Polar metabolites in blood plasma of untrained obese adults (Homo sapiens), positive-mode LC-MS

Plasma was drawn from obese adults at the first, pre-training visit of a mild-intensity exercise training study. Samples were profiled by reversed-phase liquid chromatography–mass spectrometry in positive ion mode.

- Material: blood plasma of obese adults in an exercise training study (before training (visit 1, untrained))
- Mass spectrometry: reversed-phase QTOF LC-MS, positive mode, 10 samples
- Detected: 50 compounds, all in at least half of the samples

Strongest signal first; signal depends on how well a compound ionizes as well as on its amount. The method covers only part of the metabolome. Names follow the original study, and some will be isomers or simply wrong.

Leucine; Tryptophan; Tyrosine; LPC 16:0; Valine; Pyridoxal; Uric acid; Kynurenine; Hippuric acid; Caffeine: detected in 7 of 10; MG 18:1; Isovalerylcarnitine (tentative); Indole-3-acetic acid; Glucose.
Isobutyrylcarnitine (tentative); Theobromine; Biliverdin; Cortisol; Dehydroepiandrosterone sulfate; CAR 3:0 (tentative): detected in 8 of 10; Octanoylcarnitine (tentative); Citric acid; MG 14:0: detected in 8 of 10; Pantothenic acid; CAR 8:1 (tentative); Cholesterol; 1-Methyladenosine; Hexanoylcarnitine (tentative): detected in 9 of 10.
Phenylalanine: detected in 9 of 10; Thyroxine; Kynurenic acid: detected in 9 of 10; 5'-Methylthioadenosine: detected in 9 of 10; CAR 12:1 (tentative): detected in 8 of 10; Glycocholic acid; 3-Methoxytyrosine; Cortisone; alpha-Tocopherol; Carnitine: detected in 7 of 10; Lysine; DG 16:0_16:0; Arginine; Azelaic acid.
Desmosterol; Corticosterone; Ornithine: detected in 9 of 10; N-Acetyltryptophan: detected in 8 of 10; N6,N6,N6-Trimethyllysine; Oleic acid: detected in 8 of 10; Histidine: detected in 7 of 10; Uridine: detected in 5 of 10.

Branched-chain and aromatic amino acids dominate, with leucine, tryptophan and tyrosine at the top and valine close behind. Dietary xanthines such as caffeine and theobromine, and circulating hormones including cortisol, cortisone, dehydroepiandrosterone sulfate and thyroxine, are also detected. Acylcarnitine identifications are tentative.